## HTH-type transcriptional regulator MntR (mntR) in Bacillus subtilis

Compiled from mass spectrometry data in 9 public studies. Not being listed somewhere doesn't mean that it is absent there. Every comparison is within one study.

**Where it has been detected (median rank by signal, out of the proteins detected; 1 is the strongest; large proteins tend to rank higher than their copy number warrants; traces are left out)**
- spores and germinating cells | rank 520 of 1500 (1 study)
- cultured cells | rank 720 of 1700 (5 studies, 440 to 870)
- pellicle biofilm | rank 900 of 2500 (1 study)
- spores | rank 840 of 1500 (2 studies, 650 to 1000)

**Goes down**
- 20 h vs 8 h of biofilm growth [pellicle biofilm of Bacillus subtilis NCIB 3610]: 1.6x (n=3)